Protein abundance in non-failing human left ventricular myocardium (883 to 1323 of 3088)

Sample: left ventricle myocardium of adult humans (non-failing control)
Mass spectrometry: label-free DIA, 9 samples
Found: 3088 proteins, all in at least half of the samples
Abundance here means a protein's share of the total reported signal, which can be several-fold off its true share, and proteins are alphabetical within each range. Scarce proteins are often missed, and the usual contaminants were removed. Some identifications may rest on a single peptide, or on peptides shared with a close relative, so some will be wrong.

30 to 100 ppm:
symbol	description
A2M	Alpha-2-macroglobulin
AARS1	Alanine--tRNA ligase, cytoplasmic
AASS	Alpha-aminoadipic semialdehyde synthase, mitochondrial
ABHD11	sn-1-specific diacylglycerol lipase ABHD11
ACAA1	3-ketoacyl-CoA thiolase, peroxisomal
ACAD9	Complex I assembly factor ACAD9, mitochondrial
ACTR1B/ACTR1A	Beta-centractin
ACTR3	Actin-related protein 3
ACYP2	Acylphosphatase-2
ADHFE1	Hydroxyacid-oxoacid transhydrogenase, mitochondrial
AGK	Acylglycerol kinase, mitochondrial
AGT	Angiotensinogen
AHCYL2	Adenosylhomocysteinase 3
AHSA1	Activator of 90 kDa heat shock protein ATPase homolog 1
AKTIP	AKT-interacting protein
ALAD	Delta-aminolevulinic acid dehydratase
ALDH1A2/ALDH1A1/ALDH2/…	Retinal dehydrogenase 2
ALDH1B1	Aldehyde dehydrogenase X, mitochondrial
ALDH3A2	Aldehyde dehydrogenase family 3 member A2
ALYREF	THO complex subunit 4
AMBP	Protein AMBP
ANKZF1	tRNA endonuclease ANKZF1
AP2M1	AP-2 complex subunit mu
APCS	Serum amyloid P-component
APEX1	DNA repair nuclease/redox regulator APEX1
APOC3	Apolipoprotein C-III
APOH	Beta-2-glycoprotein 1
APRT	Adenine phosphoribosyltransferase
ARCN1	Coatomer subunit delta
ARHGAP1	Rho GTPase-activating protein 1
ARL3	ADP-ribosylation factor-like protein 3
ARPC5	Actin-related protein 2/3 complex subunit 5
ASPN	Asporin
ATAD3A	ATPase family AAA domain-containing protein 3A
ATP1A2	Sodium/potassium-transporting ATPase subunit alpha-2
ATP5MJ	ATP synthase F(0) complex subunit j, mitochondrial
ATPAF1	ATP synthase mitochondrial F1 complex assembly factor 1
BAX	Apoptosis regulator BAX
BCL2L13	Bcl-2-like protein 13
BCO2	Carotenoid-cleaving dioxygenase, mitochondrial
BLMH	Bleomycin hydrolase
BLVRA	Biliverdin reductase A
CALD1	Caldesmon
CALU	Calumenin
CAND1	Cullin-associated NEDD8-dissociated protein 1
CAPN1	Calpain-1 catalytic subunit
CAPZA1	F-actin-capping protein subunit alpha-1
CAV1	Caveolin-1
CBR1	Carbonyl reductase [NADPH] 1
CBR3/CBR1	Carbonyl reductase [NADPH] 3
CBR4	3-oxoacyl-[acyl-carrier-protein] reductase
CCT5	T-complex protein 1 subunit epsilon
CD81	CD81 antigen
CDC37	Hsp90 co-chaperone Cdc37
CES1	Liver carboxylesterase 1
CHP1	Calcineurin B homologous protein 1
CIRBP	Cold-inducible RNA-binding protein
CKAP4	Cytoskeleton-associated protein 4
CLTB	Clathrin light chain B
CMYA5	Cardiomyopathy-associated protein 5
CNN1	Calponin-1
COL18A1	Collagen alpha-1(XVIII) chain
COPB1	Coatomer subunit beta
COPS2	COP9 signalosome complex subunit 2
COPS3	COP9 signalosome complex subunit 3
COPS5	COP9 signalosome complex subunit 5
COPZ1	Coatomer subunit zeta-1
COX6A1	Cytochrome c oxidase subunit 6A1, mitochondrial
CPVL	Probable serine carboxypeptidase CPVL
CRKL	Crk-like protein
CSE1L	Exportin-2
CTNND1	Catenin delta-1
CTSZ	Cathepsin Z
DARS1	Aspartate--tRNA ligase, cytoplasmic
DARS2	Aspartate--tRNA ligase, mitochondrial
DAZAP1	DAZ-associated protein 1
DDAH2	Putative hydrolase DDAH2
DDOST	Dolichyl-diphosphooligosaccharide--protein glycosyltransferase 48 kDa subunit
DDX47	Probable ATP-dependent RNA helicase DDX47
DDX5/DDX17	Probable ATP-dependent RNA helicase DDX5
DDX6	Probable ATP-dependent RNA helicase DDX6
DHRS4	Dehydrogenase/reductase SDR family member 4
DHTKD1	2-oxoadipate dehydrogenase complex component E1
DMAC2L	ATP synthase subunit s, mitochondrial
DNAJB4	DnaJ homolog subfamily B member 4
DNM2/DNM1	Dynamin-2
DPYSL4	Dihydropyrimidinase-related protein 4
DTNA	Dystrobrevin alpha
DTNB/DTNA	Dystrobrevin beta
DYNC1LI1	Cytoplasmic dynein 1 light intermediate chain 1
ECHDC1	Ethylmalonyl-CoA decarboxylase
EIF2S3	Eukaryotic translation initiation factor 2 subunit 3
EIF3A	Eukaryotic translation initiation factor 3 subunit A
EIF4A2	Eukaryotic initiation factor 4A-II
EIF4G2	Eukaryotic translation initiation factor 4 gamma 2
EIF4G3/EIF4G1	Eukaryotic translation initiation factor 4 gamma 3
EIF5	Eukaryotic translation initiation factor 5
ELOC	Elongin-C
EMD	Emerin
EML2	Echinoderm microtubule-associated protein-like 2
ENO2	Gamma-enolase
ENTPD8	Ectonucleoside triphosphate diphosphohydrolase 8
EPM2A	Laforin
EPPK1/PLEC	Epiplakin
ERP44	Endoplasmic reticulum resident protein 44
ESYT2	Extended synaptotagmin-2
ETF1	Eukaryotic peptide chain release factor subunit 1
F2	Prothrombin
FAH	Fumarylacetoacetase
FARSA	Phenylalanine--tRNA ligase alpha subunit
FARSB	Phenylalanine--tRNA ligase beta subunit
FBLN5	Fibulin-5
FBN2	Fibrillin-2
FBXL12	F-box/LRR-repeat protein 12
FDXR	NADPH:adrenodoxin oxidoreductase, mitochondrial
FERMT2	Fermitin family homolog 2
FHIT	Bis(5'-adenosyl)-triphosphatase
FIGNL1	Fidgetin-like protein 1
FITM2	Acyl-coenzyme A diphosphatase FITM2
FKBP9	Peptidyl-prolyl cis-trans isomerase FKBP9
FLOT2	Flotillin-2
FN1	Fibronectin
FUNDC2	FUN14 domain-containing protein 2
GAMT	Guanidinoacetate N-methyltransferase
GCSH	Glycine cleavage system H protein, mitochondrial
GFM1	Elongation factor G, mitochondrial
GJA1	Gap junction alpha-1 protein
GLOD4	Glyoxalase domain-containing protein 4
GNA11	Guanine nucleotide-binding protein subunit alpha-11
GNAS	Guanine nucleotide-binding protein G(s) subunit alpha isoforms XLas
GNPAT	Dihydroxyacetone phosphate acyltransferase
GNPDA1	Glucosamine-6-phosphate deaminase 1
GPC1	Glypican-1
GPT/GPT2	Alanine aminotransferase 1
GRB2	Growth factor receptor-bound protein 2
GSTT1	Glutathione S-transferase theta-1
GYG1	Glycogenin-1
H2AC20/H2AC18	Histone H2A type 2-C
H3C1/H3-3A/H3C15	Histone H3.1
HAS1	Hyaluronan synthase 1
HDGF	Hepatoma-derived growth factor
HDHD5	Haloacid dehalogenase-like hydrolase domain-containing 5
HEBP1	Heme-binding protein 1
HEBP2	Heme-binding protein 2
HEXB	Beta-hexosaminidase subunit beta
HLA-B/HLA-A	HLA class I histocompatibility antigen, B alpha chain
HMGB3	High mobility group protein B3
HNRNPA3	Heterogeneous nuclear ribonucleoprotein A3
HNRNPAB	Heterogeneous nuclear ribonucleoprotein A/B
HNRNPD	Heterogeneous nuclear ribonucleoprotein D0
HNRNPR/SYNCRIP	Heterogeneous nuclear ribonucleoprotein R
HP1BP3	Heterochromatin protein 1-binding protein 3
HPRT1	Hypoxanthine-guanine phosphoribosyltransferase
HSDL1	Inactive hydroxysteroid dehydrogenase-like protein 1
HSH2D	Hematopoietic SH2 domain containing
HSP90AB2P	Putative heat shock protein HSP 90-beta 2
HSPA2	Heat shock-related 70 kDa protein 2
IAH1	Isoamyl acetate-hydrolyzing esterase 1 homolog
IBA57	Iron-sulfur cluster assembly factor IBA57, mitochondrial
IGF2R	Cation-independent mannose-6-phosphate receptor
IGHV3-7	Immunoglobulin heavy variable 3-7
IGHV3-72	Immunoglobulin heavy variable 3-72
IGHV3-74	Immunoglobulin heavy variable 3-74
IGKV3-15	Immunoglobulin kappa variable 3-15
IGKV4-1	Immunoglobulin kappa variable 4-1
ILF3	Interleukin enhancer-binding factor 3
IQGAP1	Ras GTPase-activating-like protein IQGAP1
IQGAP3	Ras GTPase-activating-like protein IQGAP3
ISCA2	Iron-sulfur cluster assembly 2 homolog, mitochondrial
ISYNA1	Inositol-3-phosphate synthase 1
ITGB6	Integrin beta-6
KCTD12	BTB/POZ domain-containing protein KCTD12
KIF5C/KIF5B/KIF5A	Kinesin heavy chain isoform 5C
KLHL41	Kelch-like protein 41
KNG1	Kininogen-1
KPNA3/KPNA4	Importin subunit alpha-4
KPNA5/KPNA6/KPNA1	Importin subunit alpha-6
KPNA6	Importin subunit alpha-7
KPNB1	Importin subunit beta-1
L2HGDH	L-2-hydroxyglutarate dehydrogenase, mitochondrial
LAMA4	Laminin subunit alpha-4
LAMTOR1	Ragulator complex protein LAMTOR1
LASP1	LIM and SH3 domain protein 1
LCP1/PLS3	Plastin-2
LMAN1	Protein ERGIC-53
LMO7	LIM domain only protein 7
LMOD2	Leiomodin-2
LRRC32	Transforming growth factor beta activator LRRC32
LRRC47	Leucine-rich repeat-containing protein 47
LRRC59	Leucine-rich repeat-containing protein 59
LYPLA2	Acyl-protein thioesterase 2
MAP2K2/MAP2K1	Dual specificity mitogen-activated protein kinase kinase 2
MAP3K20	Mitogen-activated protein kinase kinase kinase 20
MAPK8/MAPK9/MAPK14	Mitogen-activated protein kinase 8
MAPRE1	Microtubule-associated protein RP/EB family member 1
MAPRE3	Microtubule-associated protein RP/EB family member 3
MARS1	Methionine--tRNA ligase, cytoplasmic
MAT2A	S-adenosylmethionine synthase isoform type-2
MCAM	Cell surface glycoprotein MUC18
ME3	NADP-dependent malic enzyme, mitochondrial
MECOM	Histone-lysine N-methyltransferase MECOM
MFN2	Mitofusin-2
MGLL	Monoglyceride lipase
MMAB	Corrinoid adenosyltransferase MMAB
MOCS2	Molybdopterin synthase catalytic subunit
MRPL12	Large ribosomal subunit protein bL12m
MRPL24	Large ribosomal subunit protein uL24m
MRPL46	Large ribosomal subunit protein mL46
MRPL58	Large ribosomal subunit protein mL62
MRPS22	Small ribosomal subunit protein mS22
MRPS23	Small ribosomal subunit protein mS23
MRPS28	Small ribosomal subunit protein bS1m
MRPS9	Small ribosomal subunit protein uS9m
MSRB2	Methionine-R-sulfoxide reductase B2, mitochondrial
MTAP	S-methyl-5'-thioadenosine phosphorylase
MTARC1/MTARC2	Mitochondrial amidoxime-reducing component 1
MTPN	Myotrophin
MYL11	Myosin regulatory light chain 11
MYLK3	Myosin light chain kinase 3
MYO18A	Unconventional myosin-XVIIIa
MYZAP	Myocardial zonula adherens protein
NAGK	N-acetyl-D-glucosamine kinase
NANS	N-acetylneuraminate-9-phosphate synthase
NAPA	Alpha-soluble NSF attachment protein
NAXD	ATP-dependent (S)-NAD(P)H-hydrate dehydratase
NDRG1	Protein NDRG1
NDUFAF5	Arginine-hydroxylase NDUFAF5, mitochondrial
NFS1	Cysteine desulfurase
NIPSNAP1	Protein NipSnap homolog 1
NME2	Nucleoside diphosphate kinase B
NPM1	Nucleophosmin
NTMT1	N-terminal Xaa-Pro-Lys N-methyltransferase 1
NUBPL	Iron-sulfur cluster transfer protein NUBPL
NUDT19	Acyl-coenzyme A diphosphatase NUDT19
NUP205	Nuclear pore complex protein Nup205
OCIAD1	OCIA domain-containing protein 1
OPA3	Optic atrophy 3 protein
OTUB1	Ubiquitin thioesterase OTUB1
OXSR1	Serine/threonine-protein kinase OSR1
PA2G4	Proliferation-associated protein 2G4
PABPC4	Polyadenylate-binding protein 4
PANK4	4'-phosphopantetheine phosphatase
PARS2	Probable proline--tRNA ligase, mitochondrial
PARVA	Alpha-parvin
PASK	PAS domain-containing serine/threonine-protein kinase
PDE3A	cGMP-inhibited 3',5'-cyclic phosphodiesterase 3A
PDIA4	Protein disulfide-isomerase A4
PDK2	[Pyruvate dehydrogenase (acetyl-transferring)] kinase isozyme 2, mitochondrial
PDPR	Pyruvate dehydrogenase phosphatase regulatory subunit, mitochondrial
PDXK	Pyridoxal kinase
PFDN1	Prefoldin subunit 1
PFDN6	Prefoldin subunit 6
PFKL/PFKP	ATP-dependent 6-phosphofructokinase, liver type
PHPT1	14 kDa phosphohistidine phosphatase
PITRM1	Presequence protease, mitochondrial
PLAA	Phospholipase A-2-activating protein
PLCL1	Inactive phospholipase C-like protein 1
PLCXD3	PI-PLC X domain-containing protein 3
PLGRKT	Plasminogen receptor (KT)
PLN	Phospholamban
PMPCA	Mitochondrial-processing peptidase subunit alpha
PMPCB	Mitochondrial-processing peptidase subunit beta
PNPO	Pyridoxine-5'-phosphate oxidase
PODXL	Podocalyxin
POLDIP2	Polymerase delta-interacting protein 2
POPDC2	Popeye domain-containing protein 2
PPIB	Peptidyl-prolyl cis-trans isomerase B
PPP1CA	Serine/threonine-protein phosphatase PP1-alpha catalytic subunit
PPP1R13L	RelA-associated inhibitor
PPP1R7	Protein phosphatase 1 regulatory subunit 7
PPP2R2A	Serine/threonine-protein phosphatase 2A 55 kDa regulatory subunit B alpha isoform
PPP5C	Serine/threonine-protein phosphatase 5
PRKAA2	5'-AMP-activated protein kinase catalytic subunit alpha-2
PRKCSH	Glucosidase 2 subunit beta
PRPS2/PRPS1	Ribose-phosphate pyrophosphokinase 2
PRXL2A	Peroxiredoxin-like 2A
PSMA3	Proteasome subunit alpha type-3
PSMB2	Proteasome subunit beta type-2
PSMB3	Proteasome subunit beta type-3
PSMB4	Proteasome subunit beta type-4
PSMC3	26S proteasome regulatory subunit 6A
PSMC4	26S proteasome regulatory subunit 6B
PSMC5/AFG2A	26S proteasome regulatory subunit 8
PSMC6	26S proteasome regulatory subunit 10B
PSMD1	26S proteasome non-ATPase regulatory subunit 1
PSMD13	26S proteasome non-ATPase regulatory subunit 13
PSMD2	26S proteasome non-ATPase regulatory subunit 2
PSMD3	26S proteasome non-ATPase regulatory subunit 3
PSMD7	26S proteasome non-ATPase regulatory subunit 7
PSME2	Proteasome activator complex subunit 2
PTCD3	Small ribosomal subunit protein mS39
PTGES3	Prostaglandin E synthase 3
PTPA	Serine/threonine-protein phosphatase 2A activator
PTRHD1	Putative peptidyl-tRNA hydrolase PTRHD1
PURA	Transcriptional activator protein Pur-alpha
QARS1	Glutamine--tRNA ligase
RAB14	Ras-related protein Rab-14
RAB1B	Ras-related protein Rab-1B
RAB21	Ras-related protein Rab-21
RABGGTA	Geranylgeranyl transferase type-2 subunit alpha
RALA/RALB	Ras-related protein Ral-A
RBKS	Ribokinase
RBM3	RNA-binding protein 3
RBPMS	RNA-binding protein with multiple splicing
RDH14	Retinol dehydrogenase 14
RDX	Radixin
RFC1	Replication factor C subunit 1
RHOA	Transforming protein RhoA
RHOT1	Mitochondrial Rho GTPase 1
RILP	Rab-interacting lysosomal protein
RMDN1	Regulator of microtubule dynamics protein 1
RPL10A	Large ribosomal subunit protein uL1
RPL15	Large ribosomal subunit protein eL15
RPL18A	Large ribosomal subunit protein eL20
RPL23A	Large ribosomal subunit protein uL23
RPL30	Large ribosomal subunit protein eL30
RPL31	Large ribosomal subunit protein eL31
RPL38	Large ribosomal subunit protein eL38
RPL5	Large ribosomal subunit protein uL18
RPL7A	Large ribosomal subunit protein eL8
RPL9	Large ribosomal subunit protein uL6
RPS12	Small ribosomal subunit protein eS12
RPS15A	Small ribosomal subunit protein uS8
RPS16	Small ribosomal subunit protein uS9
RPS2	Small ribosomal subunit protein uS5
RPS26	Small ribosomal subunit protein eS26
RPS3A	Small ribosomal subunit protein eS1
RPS5	Small ribosomal subunit protein uS7
RPS9	Small ribosomal subunit protein uS4
RRAS/RRAS2	Ras-related protein R-Ras
RTCA	RNA 3'-terminal phosphate cyclase
RTCB	RNA-splicing ligase RtcB homolog
RTN4IP1	NAD(P)H oxidoreductase RTN4IP1, mitochondrial
RYR3/RYR2	Ryanodine receptor 3
S100A13	Protein S100-A13
S100A16	Protein S100-A16
SAA2	Serum amyloid A-2 protein
SAR1B	Small COPII coat GTPase SAR1B
SARS1	Serine--tRNA ligase, cytoplasmic
SARS2	Serine--tRNA ligase, mitochondrial
SBDS	Ribosome maturation protein SBDS
SCP2	Sterol carrier protein 2
SEC22B	Vesicle-trafficking protein SEC22b
SEC31A	Protein transport protein Sec31A
SEPHS1	Selenide, water dikinase 1
SEPTIN2	Septin-2
SEPTIN6/SEPTIN8/SEPTIN11	Septin-6
SEPTIN9	Septin-9
SGCA	Alpha-sarcoglycan
SGCD	Delta-sarcoglycan
SGCG	Gamma-sarcoglycan
SGTA	Small glutamine-rich tetratricopeptide repeat-containing protein alpha
SH3BGRL	Adapter SH3BGRL
SIRT3	NAD-dependent protein deacetylase sirtuin-3, mitochondrial
SIRT5	NAD-dependent protein deacylase sirtuin-5, mitochondrial
SLC25A13	Electrogenic aspartate/glutamate antiporter SLC25A13, mitochondrial
SLC25A20	Mitochondrial carnitine/acylcarnitine carrier protein
SLC27A1	Long-chain fatty acid transport protein 1
SLC27A6	Long-chain fatty acid transport protein 6
SLIRP	SRA stem-loop-interacting RNA-binding protein, mitochondrial
SMTN	Smoothelin
SND1	Staphylococcal nuclease domain-containing protein 1
SNRPD3	Small nuclear ribonucleoprotein Sm D3
SNRPGP15/SNRPG	Putative small nuclear ribonucleoprotein G-like protein 15
SNTB2	Beta-2-syntrophin
SNX2/SNX1	Sorting nexin-2
SNX3	Sorting nexin-3
SPG7	Mitochondrial inner membrane m-AAA protease component paraplegin
SPRYD4	SPRY domain-containing protein 4
SPTBN2/SPTB/SPTBN1	Spectrin beta chain, non-erythrocytic 2
SQOR	Sulfide:quinone oxidoreductase, mitochondrial
SRP14	Signal recognition particle 14 kDa protein
SRSF1	Serine/arginine-rich splicing factor 1
SRSF2	Serine/arginine-rich splicing factor 2
STAT5B	Signal transducer and activator of transcription 5B
STBD1	Starch-binding domain-containing protein 1
STX7	Syntaxin-7
SUB1	Activated RNA polymerase II transcriptional coactivator p15
SUMO3/SUMO2/SUMO4	Small ubiquitin-related modifier 3
SURF4	Surfeit locus protein 4
SYNCRIP	Heterogeneous nuclear ribonucleoprotein Q
SYNJ1	Synaptojanin-1
SYNPO2	Synaptopodin-2
TACO1	Translational activator of cytochrome c oxidase 1
TANGO2	Transport and Golgi organization protein 2 homolog
TARDBP	TAR DNA-binding protein 43
TBCA	Tubulin-specific chaperone A
TFAM	Transcription factor A, mitochondrial
TFRC	Transferrin receptor protein 1
TGFB1I1	Transforming growth factor beta-1-induced transcript 1 protein
TGFBI	Transforming growth factor-beta-induced protein ig-h3
TIMM21	Mitochondrial import inner membrane translocase subunit Tim21
TIMM44	Mitochondrial import inner membrane translocase subunit TIM44
TJP2	Tight junction protein 2
TKT	Transketolase
TMEM109	Voltage-gated monoatomic cation channel TMEM109
TMEM143	Transmembrane protein 143
TMEM205	Transmembrane protein 205
TMEM65	Transmembrane protein 65
TMLHE	Trimethyllysine dioxygenase, mitochondrial
TNS2/TNS3/TNS1	Tensin-2
TOLLIP	Toll-interacting protein
TOM1L2	TOM1-like protein 2
TOMM70	Mitochondrial import receptor subunit TOM70
TPT1	Translationally-controlled tumor protein
TRIM54	Tripartite motif-containing protein 54
TRIM55	Tripartite motif-containing protein 55
TRIM63/TRIM54/TRIM55	E3 ubiquitin-protein ligase TRIM63
TRIP10	Cdc42-interacting protein 4
TSFM	Elongation factor Ts, mitochondrial
TWF2	Twinfilin-2
TXLNB	Beta-taxilin
TXNDC12	Thioredoxin domain-containing protein 12
TXNDC17	Thioredoxin domain-containing protein 17
TXNRD1	Thioredoxin reductase 1, cytoplasmic
TXNRD2	Thioredoxin reductase 2, mitochondrial
UAP1	UDP-N-acetylhexosamine pyrophosphorylase
UBA3	NEDD8-activating enzyme E1 catalytic subunit
UBE2M	NEDD8-conjugating enzyme Ubc12
UBE2V2	Ubiquitin-conjugating enzyme E2 variant 2
UCHL3	Ubiquitin carboxyl-terminal hydrolase isozyme L3
UFD1	Ubiquitin recognition factor in ER-associated degradation protein 1
UROC1	Urocanate hydratase
USP14	Ubiquitin carboxyl-terminal hydrolase 14
VAPB	Vesicle-associated membrane protein-associated protein B/C
VBP1	Prefoldin subunit 3
VCAN	Versican core protein
VPS26A	Vacuolar protein sorting-associated protein 26A
VPS29	Vacuolar protein sorting-associated protein 29
VPS35	Vacuolar protein sorting-associated protein 35
VPS4B/FIGNL1/VPS4A	Vacuolar protein sorting-associated protein 4B
VWA8	von Willebrand factor A domain-containing protein 8
VWF	von Willebrand factor
WFS1	Wolframin
WIPI2	WD repeat domain phosphoinositide-interacting protein 2
XIRP2	Xin actin-binding repeat-containing protein 2
XPNPEP1	Xaa-Pro aminopeptidase 1
XRCC5	X-ray repair cross-complementing protein 5
XRCC6	X-ray repair cross-complementing protein 6
YME1L1	ATP-dependent zinc metalloprotease YME1L1
YWHAH	14-3-3 protein eta